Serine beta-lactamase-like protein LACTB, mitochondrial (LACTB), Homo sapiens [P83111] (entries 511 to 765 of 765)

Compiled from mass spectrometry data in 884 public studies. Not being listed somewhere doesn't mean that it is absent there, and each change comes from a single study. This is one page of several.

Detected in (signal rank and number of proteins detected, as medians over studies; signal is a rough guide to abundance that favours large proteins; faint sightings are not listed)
NALM-6 cells — no. 4500 of 8100 (1 study)
UT-7 cells — no. 3800 of 5900 (1 study)
HEK293 cells — no. 4400 of 7600 (14 studies, middle half 4200 to 4900)
pelvis — no. 3700 of 5400 (1 study)
MEL202 R625G-DEG cells — no. 4500 of 7900 (1 study)
BT-474 cells — no. 3900 of 5600 (3 studies, 3200 to 3900)
cultured breast cell line — no. 4400 of 6900 (1 study)
HEK293 Flp-In cells — no. 4800 of 8400 (1 study)
Ewing sarcoma cells — no. 4500 of 7300 (1 study)
pancreatic neuroendocrine neoplasm — no. 4400 of 7000 (1 study)
OPM-2 cells — no. 4800 of 8100 (1 study)
H441 cells — no. 4600 of 7600 (1 study)
K029A cells — no. 4300 of 6600 (1 study)
iPSC-derived midbrain dopaminergic neurons — no. 4400 of 6800 (2 studies, 4300 to 4500)
K562 cells — no. 4600 of 7300 (9 studies, middle half 4100 to 4900)
trophectoderm-like cells — no. 5000 of 8600 (1 study)
NB4 cells — no. 4200 of 6000 (1 study)
cancer cell lines — no. 4400 of 6600 (1 study)
OCI-Ly1 cells — no. 5000 of 7900 (1 study)
Merkel cell carcinoma xenograft tumor (Homo sapiens with Mus musculus) — no. 5800 of 11000 (1 study)
A375 cells — no. 4900 of 7500 (2 studies, 3700 to 6200)
LP-1 cells — no. 5200 of 8100 (1 study)
mammary xenograft tumor (Homo sapiens with Mus musculus) — no. 5200 of 8100 (1 study)
iPSC-derived neuronal cells — no. 5100 of 7600 (1 study)
HCT116 cells — no. 5600 of 8700 (5 studies, 3700 to 5900)
SK-N-BE(2) cells — no. 5200 of 7600 (1 study)
T-ALL cells — no. 5200 of 7500 (1 study)
SNU-C5 cells (Homo sapiens with Escherichia coli) — no. 5800 of 9100 (1 study)
SNU-C5 cells — no. 5400 of 8000 (1 study)

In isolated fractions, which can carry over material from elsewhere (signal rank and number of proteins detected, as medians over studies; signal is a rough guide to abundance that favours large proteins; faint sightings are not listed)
U2OS cells, mitochondria — no. 110 of 2100 (1 study)
glioblastoma cells, mitochondria-associated membranes — no. 540 of 7500 (1 study)
skeletal muscle, mitochondria-enriched fraction — no. 240 of 1100 (1 study)
HAP1 cells, mitochondria — no. 490 of 2700 (1 study)
liver, low-speed pellet — no. 620 of 3600 (1 study)
liver, microsomes — no. 720 of 3800 (1 study)
trophectoderm stem cells, nanovesicles — no. 620 of 2100 (1 study)
RPE1 cells, chromatin — no. 940 of 4600 (1 study)
fibroblasts, organelles — no. 1200 of 6700 (1 study)
IMR-90 cells, insoluble fraction — no. 1300 of 7300 (1 study)
SH-SY5Y cells, mitochondria — no. 840 of 3000 (1 study)
U2OS cells, chromatin — no. 1000 of 4400 (2 studies, 650 to 1400)
engineered vascular tissue, ECM-enriched extract (guanidine) — no. 1400 of 7800 (1 study)
engineered vascular tissue, soluble extract — no. 1500 of 8100 (1 study)
fibroblasts, organelles (Homo sapiens with Murine respirovirus) — no. 1400 of 6700 (1 study)
Huh7 cells, nucleus — no. 1100 of 4200 (1 study)
HEK293 cells, nucleoplasm — no. 1000 of 3400 (1 study)
IMR-90 cells, soluble fraction — no. 1500 of 7100 (1 study)
PC-3 cells, membranes — no. 1300 of 4600 (1 study)
HEK293 cells, mitochondria — no. 1500 of 5700 (2 studies, 1200 to 1800)
fibroblasts, nucleus (Homo sapiens with Murine respirovirus) — no. 1800 of 6600 (1 study)
Huh7 cells, cytoplasm — no. 1600 of 5700 (1 study)
fibroblasts, nucleus — no. 1900 of 6600 (1 study)

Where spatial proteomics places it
mitochondrion — U2OS cells, Flp-In 293 cells, MRC-5 cells, fibroblasts, HFFF2 cells, liver, HEK293 cells, SGBS adipocytes, THP-1 cells, iNeurons, CFBE41o- cells, A549 cells

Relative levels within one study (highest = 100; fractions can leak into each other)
biliary tract cancer cell lines 100, kidney cancer cell lines 81, thyroid cancer cells 78, pleura cancer cell lines 77, down to bone cancer cell lines 19
hCMEC/D3 cells plasma membrane 100, hCMEC/D3 cells crude membranes 99, HBMEC/ciB cells plasma membrane 42, HBMEC/ciB cells crude membranes 38
MCF7 cells 100, BT-549 cells 81, HCC1937 cells 51, SK-BR-3 cells 49, down to HCC1569 cells 35
MCF7 cells 100, BT-20 cells 96, MDA-MB-157 cells 94, HCC1143 cells 86, down to T47D cells 48
MDA-MB-231 cells 100, HCC2157 cells 92, MDA-MB-453 cells 80, BT-549 cells 58, down to HCC1599 cells 44
hepatocytes 100, Kupffer cells 83, hepatic stellate cells 26, liver sinusoidal endothelial cells 10
foreskin fibroblasts 100, induced pluripotent stem cells 41, embryoid bodies 32
induced pluripotent stem cells 100, HT-29 cells 56, RKO cells 51
foreskin fibroblasts 100, embryoid bodies 50, embryonic stem cells 49
foreskin fibroblasts 100, embryoid bodies 82, embryonic stem cells 51
ACHN cells 100, Caki-1 cells 50, ECRF24 cells 32, A-498 cells 13
EBV B lymphoblastoid cells cell surface 100, BV-173 cells cell surface 42, RS4;11 cells cell surface 11, REH cells cell surface 10
ML-2 cells 100, U-937 cells 86, MM1 cells 81, MOLM-13 cells 50, down to PLB-985 cells 3
SK-MEL-3 cells 100, G-361 cells 96, RPMI-7951 cells 56, SK-MEL-1 cells 25, down to A375 cells 7
CCRF-SB cells 100, TALL-104 cells 96, COG-LL-356h cells 85, MOLT-13 cells 57, down to 697 cells 13
COR-L24 cells 100, SU.86.86 cells 67, KYSE-270 cells 46, TT cells 3
fractions of trophectoderm stem cells: nanovesicles 100, whole 22
Jurkat cells 100, SK-N-AS cells 46, CAL-33 cells 38, HEK293T cells 27
RPE1 cells 100, U2OS cells 61, HEK293T cells 22, HCT116 cells 14
PLC/PRF/5 cells 100, Hep3B cells 89, Huh7 cells 72, PH5CH hepatocytes 60, down to HLE cells 14
LPS141 cells 100, A431 cells 82, Jurkat cells 75, NCI-H1975 cells 58, down to K562 cells 18
AsPC-1 cells 100, PANC-1 cells 94, SW1990 cells 68, HPAC cells 65, down to Panc 10.05 cells 17
GAMG cells 100, A549 cells 82, U2OS cells 39, MCF7 cells 37, down to K562 cells 8
PLC/PRF/5 cells 100, Hep3B cells 89, Huh7 cells 72, PH5CH-LTm cells 61, down to HLE cells 14
GIN8 cells membranes 100, GIN31 cells membranes 67, GIN28 cells membranes 67, astrocytes membranes 46
SK-OV-3 cells 100, JHOC-5 cells 67, ES-2 cells 65, IGROV1 cells 52, down to NIH:OVCAR-3 cells 24
fractions of neural stem cells: nucleus 100, whole 64, cytosol 50
fractions of HEK293T cells: whole 100, SEC61b-positive ER membrane vesicles 27, microsomes 27
fractions of MDA-MB-231 cells: motile vesicles 100, blebbisomes 85, large extracellular vesicles 30, small extracellular vesicles 3

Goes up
human 1BR3-hTERT immortalized fibroblasts; 6 Gy irradiation (48 h) vs untreated, in PBRM1 knockout cells: 1.5× (n=2)
human A549 lung carcinoma cells; 4 Gy ionizing radiation vs unirradiated, both PRDX6 knockdown: 1.6× (n=3)
human A549 lung carcinoma cells; PRDX6 knockdown vs control siRNA, both with 4 Gy ionizing radiation: 1.8× (n=3)
human bone marrow-derived mesenchymal stromal cells expanded in culture; adipogenic differentiation (14 days) vs undifferentiated: 2.5× (n=5)
surgically resected breast tissue from patients with triple-negative breast cancer; triple-negative breast tumor vs matched adjacent non-tumor tissue: 1.7× (n=9)
primary human coronary artery endothelial cells cultured for 7 days; 1% O2 vs 20% O2 for 7 days: 1.6× (n=5)
human neocortex-derived neuroepithelial stem cell cultures; 30 days of differentiation vs undifferentiated stem cells: 1.7× (n=3)
human neocortex-derived neuroepithelial stem cell cultures; 60 days of differentiation vs undifferentiated stem cells: 1.7× (n=3)
adipocytes differentiated in culture from stromal vascular fraction cells of human subcutaneous adipose tissue; rosiglitazone vs solvent control: 1.7× (n=7)
embryoid bodies differentiated from human HS980 embryonic stem cells vs human HS980 embryonic stem cells; embryoid body differentiation vs undifferentiated stem cells: 1.5× (n=3)
patient-derived GNS166 glioma stem cells cultured as adherent neural stem cell cultures; 5 µM FRB44 vs untreated: 1.6× (n=4)
patient-derived GNS166 glioma stem cells cultured as adherent neural stem cell cultures; 5 µM FRB56 vs untreated: 1.5× (n=4)
human HCC827 lung adenocarcinoma cells; gefitinib-resistant HCC827/GR vs parental HCC827: 4.6× (n=3)
CD34-positive hematopoietic stem cells from mobilized peripheral blood of healthy donors, expanded in vitro; 14 days on 3D PDMS scaffolds vs day 0: 1.7× (n=4)
human HL-60 acute myeloid leukemia cells; venetoclax-azacitidine resistant subline vs parental: 3.2× (n=4)
human HMC3 microglial cells; Torin2 (24 h) vs DMSO: 1.7× (n=3)
human HT-1080 fibrosarcoma cells; miR-940 overexpression vs control pre-miR transfection: 2.1× (n=4)
human HT-1080 cells; PSTK knockout vs wild type: 2.9× (n=5)
human HT-1080 cells; PSTK knockout vs wild type, both treated with BSO: 2.8× (n=5)
human HT29 colorectal cancer cells; PHD2 and GSTP1 double knockout vs control: 1.7× (n=3)
human hTERT RPE-1 retinal pigment epithelial cells; ionizing radiation-induced senescence vs proliferating cells: 2× (n=4)
NP-40-insoluble fraction of human IMR90 lung fibroblasts; replicative senescent vs proliferative: 1.8× (n=4)
NP-40-insoluble fraction of human IMR90 lung fibroblasts; replicative senescent vs proliferative, both ATP-supplemented: 1.8× (n=4)
NP-40-soluble fraction of human IMR90 lung fibroblasts; replicative senescent vs proliferative, both ATP-supplemented: 1.5× (n=4)
total lysate of human IMR90 lung fibroblasts; replicative senescent vs proliferative: 1.6× (n=4)
human IMR90 lung fibroblasts; replicative senescence vs proliferative: 1.5× (n=4)
human IMR90 lung fibroblasts; replicative senescence vs proliferative, both treated with 8 uM Bortezomib for 4 h: 1.5× (n=4)
induced hepatocytes differentiated from human iPSCs in culture vs human induced pluripotent stem cells; induced hepatocytes vs iPSCs, both control: 3.3× (n=5)
H9 human embryonic stem cells differentiating into induced neurons by NGN2 induction; day 1 vs day 0 of neuronal differentiation: 1.3× (n=2)
H9 human embryonic stem cells differentiating into induced neurons by NGN2 induction; day 2 vs day 0 of neuronal differentiation: 1.9× (n=2)
H9 human embryonic stem cells differentiating into induced neurons by NGN2 induction; day 4 vs day 0 of neuronal differentiation: 1.4× (n=2)
day-12 induced neurons derived from human H9 embryonic stem cells; ATG12 knockout vs wild type: 1.4× (n=3)
day-12 induced neurons derived from human H9 embryonic stem cells; Torin vs untreated, in quintuple ER-phagy receptor knockout: 1.3× (n=3)
human iPSC-derived NGN2-induced glial-free excitatory neurons (igNeurons) differentiated from iPSCs; day 40 neurons vs undifferentiated iPSCs: 2.5× (n=3)
human iPSC-derived cells carrying doxycycline-inducible NGN2, cultured feeder-free; day 7 of neuronal induction vs undifferentiated iPSCs: 1.9× (n=3)
human iPSC-derived cells carrying doxycycline-inducible NGN2, cultured feeder-free; day 14 of neuronal induction vs undifferentiated iPSCs: 2.4× (n=3)
human iPSC-derived cardiomyocytes; day 60 vs day 5 of maturation, wild type: 11× (n=3)
human iPSC-derived cardiomyocytes; day 60 vs day 5 of maturation, cTnC D65A mutant: 13× (n=3)
human iPSC-derived endothelial cells vs human induced pluripotent stem cells; iPSC-derived endothelial cells (day 21) vs undifferentiated iPSCs: 2× (n=3)
human induced pluripotent stem cells differentiated into keratinocytes in culture; day 17 of differentiation vs day 0: 1.7× (n=5)
macrophages differentiated from human induced pluripotent stem cells; IFNγ plus LPS (48 h) vs untreated: 1.6× (n=3)
macrophages differentiated from human induced pluripotent stem cells; IFNγ plus LPS vs IL-4 (48 h): 1.7× (n=3)
human KOLF2.1J iPSCs differentiated into neurons in culture; day 7 of neuronal differentiation vs undifferentiated iPSCs: 1.5× (n=5)
human KOLF2.1J iPSCs differentiated into neurons in culture; day 10 of neuronal differentiation vs undifferentiated iPSCs: 1.6× (n=5)
human NGN3-inducible iPSC-derived neurons (NGN3m line) differentiated in culture; day 5 vs day 0 of doxycycline-induced NGN3 differentiation: 3.5× (n=3)
human NGN3-inducible iPSC-derived neurons (NGN3m line) differentiated in culture; day 5 vs day 3 of doxycycline-induced NGN3 differentiation: 2.7× (n=3)
human Ff-I01 iPSCs differentiated into hepatocyte-like cells in 2D culture; day 4 of differentiation vs day 0 iPSCs: 1.9× (n=2)
human Ff-I01 iPSCs differentiated into hepatocyte-like cells in 2D culture; day 7 of differentiation vs day 0 iPSCs: 2.2× (n=3)
human Ff-I01 iPSCs differentiated into hepatocyte-like cells in 2D culture; day 9 of differentiation vs day 0 iPSCs: 2.2× (n=3)
human Ff-I01 iPSCs differentiated into hepatocyte-like cells in 2D culture; day 11 of differentiation vs day 0 iPSCs: 2.7× (n=3); this study has 3 more such comparisons
human jejunal enteroids derived from adult stem cells; apical-out suspension culture vs Matrigel culture, both in differentiation medium for 6 days: 2.3× (n=4)
human JeKo-1 mantle cell lymphoma cells with CRISPR activation; CTL019 CAR-T cells (3 days) vs no CAR-T cells, non-targeting control: 4.8× (n=3)
human LNCaP cells grown in charcoal-stripped serum medium; 10 nM R1881 vs ethanol vehicle: 1.6× (n=3)
monocyte-derived myeloid cells from healthy human blood donors vs monocytes from healthy human blood donors; M1 macrophages vs monocytes: 3.7× (n=3)
monocyte-derived myeloid cells from healthy human blood donors vs monocytes from healthy human blood donors; M2 macrophages vs monocytes: 2.4× (n=3)
human MCF10A cells; TGF-β1 (10 days) vs untreated: 1.4× (n=2)
human MCF7 breast cancer cells; long-term estrogen-deprived (LTED) vs parental, both serum-starved and unstimulated: 2.4× (n=3)
human MCF7 breast cancer cells; long-term estrogen-deprived (LTED) cells in their own estrogen-free medium vs parental cells in normal medium: 2.4× (n=3)
human MCF7 breast cancer cells; long-term estrogen deprivation vs parental regular medium: 2× (n=3)
human MDA-MB-231 breast cancer cells; palbociclib (7 days) vs DMSO, in serum-containing medium: 2.1× (n=2)
human MDA-MB-231 breast cancer cells; palbociclib (7 days) vs DMSO, serum-free medium for the last 24 h: 2.2× (n=3)
human MDA-MB-231 breast cancer cells vs human MCF-10A breast epithelial cells; MDA-MB-231 triple-negative breast cancer cells vs non-tumorigenic MCF-10A cells: 1.6× (n=9)
human MDA-MB-231 triple-negative breast cancer cells; radioresistant vs parental (radiosensitive): 2× (n=3)
human MOLM-14 acute myeloid leukemia cells; crenolanib plus HPI-1 combination vs DMSO control: 1.4× (n=3)
human NB1 neuroblastoma cells; ALKAL2 with lorlatinib vs ALKAL2 alone, 24 h: 1.4× (n=2)
human NCI-H1944 lung adenocarcinoma cells; IFN-γ (48 h) vs no IFN-γ, both with PTP4A1 siRNA: 1.4× (n=3)
human OMM2.5 uveal melanoma cells expressing Cas9 with a doxycycline-inducible CDS2 sgRNA; doxycycline-induced CDS2 knockout vs DMSO vehicle: 1.4× (n=3)
human PANC-1 pancreatic cancer cells; RMC-7977 (168 h) vs DMSO: 3× (n=3)
formalin-fixed paraffin-embedded pancreas tissue from people; pancreatic ductal adenocarcinoma vs normal: 2.7× (n=9)
pancreatic cells differentiated in vitro from human embryonic stem cell line HUES8; day 59 duct-like organoids vs day 13 pancreatic progenitors: 2.1× (n=3)
human PaTu-8902 pancreatic cancer cells; 5 uM brequinar (24 h) vs DMSO: 1.3× (n=3)
human PaTu-8902 pancreatic cancer cells; 500 nM brequinar (7 days) vs DMSO: 2× (n=3)
human PaTu-8902 pancreatic cancer cells; 5 uM brequinar (7 days) vs DMSO: 2× (n=3)
laser-microdissected cells from formalin-fixed prostate tissue of a patient with signet ring cell carcinoma; signet ring carcinoma cells vs non-cancerous epithelial cells: 2.1× (n=3)
human induced pluripotent stem cell-derived retinal pigment epithelium monolayers; 48 h after enzymatic dissociation vs undissociated monolayer: 1.4× (n=3)
human RPE1 cells arrested in G1 with palbociclib; palbociclib 6 days vs 2 days: 1.3× (n=3)
human RPE1 cells arrested in G1 with palbociclib; enlarged cells vs contact-inhibited cells, both in palbociclib for 6 days: 1.6× (n=3)
human SH-SY5Y neuroblastoma cells; differentiated vs undifferentiated, wild type: 3.5× (n=3)
human SH-SY5Y neuroblastoma cells; heterozygous USP7 knockout vs wild type, undifferentiated: 1.9× (n=3)
human SH-SY5Y neuroblastoma cells; FT671 vs DMSO, undifferentiated: 3.2× (n=3)
human SH-SY5Y neuroblastoma cells; retinoic acid in 10% FBS for 6 days vs undifferentiated: 4× (n=3)
human SH-SY5Y neuroblastoma cells; retinoic acid then retinoic acid plus TPA in 10% FBS for 6 days vs undifferentiated: 4.9× (n=3)
human SH-SY5Y neuroblastoma cells; differentiation for 10 days vs undifferentiated, wild type: 4× (n=3)
in vitro stimulated primary human T cells; chronic vs acute stimulation at day 8: 2× (n=3)
PMA-differentiated human THP-1 macrophages vs human THP-1 cells; PMA-differentiated M0 macrophages vs undifferentiated THP-1 monocytes: 14× (n=3)
human naive pluripotent stem cells differentiated in 2D culture toward trophectoderm; 2% DMSO vs N2B27 medium without DMSO: 1.9×
human U1 promonocytic cells latently infected with HIV-1; prostratin vs untreated: 1.6× (n=3)
human UM-Chor1 chordoma cells expressing Cas9; TBXT-inhibiting DARPin D4 vs control DARPin E3_5, both with non-targeting sgRNA: 2.1× (n=3)
human UM-Chor1 chordoma cells expressing Cas9; TBXT-inhibiting DARPin D4 vs control DARPin E3_5, both with IGFBP3 knockout: 1.9× (n=3)
human WERI-RB1 retinoblastoma cells; etoposide-resistant WERI-ETOR vs parental WERI-RB1: 3.8× (n=5)
human WI-38 fibroblast cells; aging vs control: 2.2×

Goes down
human 22Rv1 prostate cancer cells vs human RWPE-1 benign prostate epithelial cells; 22Rv1 prostate cancer cells vs benign RWPE-1 cells, both in MEM: 1.6× (n=3)
primary B cells isolated from human peripheral blood and cultured; EBV infection (2 days) vs uninfected: 1.5× (n=3)
primary B cells isolated from human peripheral blood and cultured; EBV infection (4 days) vs uninfected: 2.8× (n=3)
primary B cells isolated from human peripheral blood and cultured; EBV infection (7 days) vs uninfected: 2.9× (n=3)
primary B cells isolated from human peripheral blood and cultured; EBV infection (14 days) vs uninfected: 2.1× (n=3)
primary B cells isolated from human peripheral blood and cultured; EBV infection (28 days) vs uninfected: 1.8× (n=3)
human BT-549 breast cancer cells vs human MCF-10A breast epithelial cells; BT-549 triple-negative breast cancer cells vs non-tumorigenic MCF-10A cells: 1.6× (n=9)
human BxPC-3 pancreatic ductal adenocarcinoma cells; RS-35d (20 µM, 24 h) vs DMSO vehicle: 3.4× (n=3)
human C3A hepatocellular carcinoma cells; 3D culture vs 2D culture: 1.5× (n=3)
human Calu-3 cells; SARS-CoV-2 infection (24 h) vs mock: 1.3× (n=3)
human cerebral organoids derived from stem cells; day 25 vs day 0 of differentiation: 1.4× (n=4)
human cerebral organoids derived from stem cells; day 43 vs day 0 of differentiation: 1.6× (n=4)
embryoid bodies differentiated from human hi12 iPSCs vs human hi12 induced pluripotent stem cells; embryoid bodies vs iPSCs: 1.3× (n=3)
human HAP1 cells; USP18 knockout vs wild type, both treated with IFN: quantified only in WT + IFN (n=3)
crude chromatin fraction of human HEK293 cells; heat shock vs control: 1.8× (n=3)
crude chromatin fraction of human HEK293 cells; heat shock followed by recovery vs control: 2× (n=3)
human HEK293T cells; chronic heat stress 39 °C for 4 days vs 37 °C, wild type: 1.6× (n=3)
human HEK293T cells; chronic heat stress 39 °C for 4 days vs 37 °C, Hsp90α knockout: 1.8× (n=3)
human HEK293T cells; chronic heat stress 39 °C for 4 days vs 37 °C, Hsp90β knockout: 1.6× (n=3)
hepatic progenitor cells (day 9 of differentiation) derived from human embryonic stem cells; HNF4A DNA-binding domain deletion vs wild type, at day 9: 2.6× (n=4)
immature hepatocytes (day 16 of differentiation) derived from human embryonic stem cells; HNF4A DNA-binding domain deletion vs wild type, at day 16: 3.9× (n=4)
human induced pluripotent stem cells 201B7 vs human dermal fibroblasts HDF1388 in culture; iPSC 201B7 vs parental dermal fibroblasts: 3.7× (n=3)
human JeKo-1 mantle cell lymphoma cells with CRISPR activation; RNF19B activation vs non-targeting control, both after CTL019 CAR-T cells: 1.5× (n=3)
human K029A melanoma cells; chronic BRAF-inhibitor resistant vs parental, both DMSO-treated: 1.9× (n=3)
human K562 chronic myeloid leukemia cells and their imatinib-resistant derivative ImR; imatinib-resistant ImR vs parental K562, both drug-free: 1.9× (n=4)
liver tissue from patients with hepatocellular carcinoma; hepatocellular carcinoma tumor vs adjacent non-tumor tissue: 2× (n=124)
human MCF-7 breast cancer cells FACS-sorted from 3D spheroids; co-culture with neural progenitor cells vs spheroids alone: 1.6× (n=4)
human MDA-MB-231 triple-negative breast cancer cells; TR-57 (150 nM, 48 h) vs DMSO vehicle: 1.9× (n=11)
mitochondria isolated from human MOLM-13 Cas9-expressing leukemia cells; COX4I1 sgRNA vs control sgRNA: 1.3× (n=3)
primary human monocyte-derived macrophages differentiated in vitro from blood CD14+ monocytes; M2c (M-CSF, then IL-10) vs M1 (GM-CSF, then LPS and IFN-γ): 2.1× (n=4)
human PC3 prostate cancer cells vs human RWPE-1 benign prostate epithelial cells; PC3 prostate cancer cells vs benign RWPE-1 cells, both in MEM: 2× (n=3)
sonicate fluid from arthroplasty components removed at revision surgery from people; periprosthetic joint infection vs non-infectious arthroplasty failure: 3.5× (n=24)
human U251 glioblastoma cells; 10 µM ALGERNON (72 h) vs untreated: 1.5× (n=3)
human U-2 OS osteosarcoma cells; CPSF6 knockdown vs non-silencing control, both at 37 °C: 1.6× (n=4)
human U-2 OS osteosarcoma cells; CPSF6 knockdown vs non-silencing control, both at 32 °C: 1.5× (n=4)
human U-2 OS osteosarcoma cells; CPSF6 knockdown vs non-silencing control, both at 39 °C: 1.6× (n=4)

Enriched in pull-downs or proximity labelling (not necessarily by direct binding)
anti-p62 immunoprecipitates from human A549 cells vs IgG control immunoprecipitates from human A549 cells; p62 pull-down vs IgG control, untreated cells: 5.5× (n=4)
anti-FLAG pull-downs from human CHLA-06 atypical teratoid rhabdoid tumor cells; 3xFLAG-AMBRA1 pull-down vs 3xFLAG alone, both with pevonedistat: 2.3× (n=5)
anti-IGF2BP3 or control IgG immunoprecipitates from human HCT116 cells; anti-IGF2BP3 pull-down vs control IgG, DMSO vehicle: quantified only in IGF2BP3 DMSO (n=3)
anti-IGF2BP3 or control IgG immunoprecipitates from human HCT116 cells; anti-IGF2BP3 pull-down with RNase wash vs control IgG, DMSO vehicle: quantified only in IGF2BP3 DMSO RNase (n=3)
anti-HA pull-downs from human HEK293 cells; CPOX-HA pull-down vs mock: quantified only in CPOX-HA (n=4)
streptavidin pull-downs of biotinylated proteins from human HEK-293T cells expressing BioID2; MAP4K4-BioID2 (C-terminal fusion) pull-down vs BioID2 alone: 8.9× (n=3)
streptavidin pull-downs of biotinylated proteins from human HEK-293T cells expressing BioID2; BioID2-MAP4K4 (N-terminal fusion) pull-down vs BioID2 alone: 9.4× (n=3)
anti-FLAG pull-downs from mitochondria of human HEK293T cells; TOMM22-FLAG pull-down vs empty vector pull-down, both after tBu-PhoX crosslinking: 3.5× (n=5)
anti-His pull-downs from human HEK293T Flp-In T-REx cells after DSP cross-linking and digitonin lysis; AFG3L2-His pull-down vs cells without His-tagged bait: 13× (n=4)
anti-His pull-downs from human HEK293T Flp-In T-REx cells after DSP cross-linking and digitonin lysis; AFG3L2 E408Q-His pull-down vs cells without His-tagged bait: 7.6× (n=4)
anti-AAK1 immunoprecipitates from human hTERT RPE1 cells; anti-AAK1 IP from wild-type vs AAK1 knockout cells: 6.8× (n=4)
pull-downs from nuclear and chromatin lysates of human THP-1 cells; CDK11 pull-down vs rabbit IgG, DMSO-treated cells: quantified only in CDK11 DMSO (n=3)
pull-downs from nuclear and chromatin lysates of human THP-1 cells; CDK11 pull-down vs rabbit IgG, OTS964-treated cells: quantified only in CDK11 OTS964 (n=3)
anti-HA pull-downs of the chromatin fraction from human U2OS SPT6-AID cells; HA-RPB3 pull-down vs untagged control pull-down: quantified only in HA-RPB3 control (n=3)

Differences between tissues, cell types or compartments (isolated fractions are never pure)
Homo sapiens; blood outgrowth endothelial cells vs umbilical vein endothelial cells, both untreated: 2× higher (n=3)
extracellular vesicles isolated by density gradient from postmortem brain tissue of individuals with Alzheimer's disease; density fraction 7 (mitochondria-enriched EVs) vs fraction 4 (endo-lysosomal-enriched EVs): 4.7× higher (n=8)
extracellular vesicles isolated by density gradient from postmortem brain tissue of individuals with Alzheimer's disease; density fraction 8 vs fraction 1: 5.1× higher (n=5)
archival FFPE triple-negative breast cancer tissue, laser-microdissected cellular neighborhoods; immune-enriched vs tumor-enriched cellular neighborhood: 4.2× higher (n=4)
Homo sapiens CD4+ T cells; nucleus vs cytosol, resting cells: 7.3× higher (n=3)
cortical brain tissue of healthy adult humans; isolated cerebral vessels vs bulk cortical tissue: 2.5× higher (n=4)
Homo sapiens; fibroblasts vs iPSCs: 2.1× higher (n=3)
Homo sapiens; foreskin fibroblasts vs H9 embryonic stem cells: 2× higher (n=3)
Homo sapiens; foreskin fibroblasts vs HS980 embryonic stem cells: 1.8× higher (n=3)
Homo sapiens plasma membrane; HBMEC/ciB vs hCMEC/D3 plasma membrane: 2.4× lower (n=3)
Homo sapiens; immortalized HCMEC/D3 cells vs primary HBMVEC: 1.6× higher (n=3)
human HEK293T cells expressing cleavable epitope-tagged SEC61b; microsomes vs cell lysate: 3.4× lower (n=3)
Homo sapiens; hepatic stellate cells vs hepatocytes: 3× lower (n=3)
Homo sapiens; HLE cells vs PH5CH hepatocytes: 3.9× lower (n=3)
Homo sapiens; HT-29 cells vs iPSCs: 1.7× lower (n=3)
Homo sapiens; HUVECs vs iPSCs: 3.1× higher (n=3)
Homo sapiens; KURAMOCHI vs NIHOVCAR3 cells: 1.8× higher (n=6)
sorted cells of the IDH1-mutant astrocytoma-derived line LGG275 after growth factor withdrawal; CD44-negative GLAST-negative oligodendrocyte-like cells vs CD44-positive GLAST-positive astrocyte-like cells: 1.5× lower (n=3)
Homo sapiens; liver sinusoidal endothelial cells vs hepatocytes: 10× lower (n=3)
extracellular vesicles from human MDA-MB-231 breast cancer cells; MoVes vs small EVs: 36× higher (n=3)
Homo sapiens; monocytes vs CD8+ T cells: 2.8× higher (n=4)
human neural stem cells; nucleus vs whole cell input: 1.6× higher (n=4)
human neural stem cells; nucleus vs cytosol: 2× higher (n=4)
Homo sapiens; hSYN1::dTomato+ neurons vs SOX2::EGFP+ progenitors at day 90: 1.5× higher (n=3)
Homo sapiens; hSYN1::dTomato+ neurons vs SOX2::EGFP+ progenitors at day 120: 1.4× higher (n=3)
Homo sapiens; RKO cells vs iPSCs: 1.9× lower (n=3)
Homo sapiens cell surface; RS4;11 B-ALL cells vs EBV B lymphoblastoid cells: 7.7× lower (n=3)
Homo sapiens; fibroblast-like synoviocytes vs mesenchymal stromal cells: 2.8× higher (n=5)
Homo sapiens trophectoderm stem cells; extruded nanovesicles vs whole cell lysate: 3.6× higher (n=5)
Homo sapiens trophectoderm stem cells; extracellular vesicles vs whole cell lysate: 4.9× lower (n=6)
Homo sapiens; visceral vs subcutaneous adipose tissue: 1.6× lower (n=32)

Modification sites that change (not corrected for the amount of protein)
K380 GlyGly(K) remnant of ubiquitin and ISG15 conjugation (P83111): lipid droplets isolated from oleic acid-treated, Mycobacterium tuberculosis-infected human THP-1 macrophages; ISG15 knockdown vs control: 2.5× lower (n=3)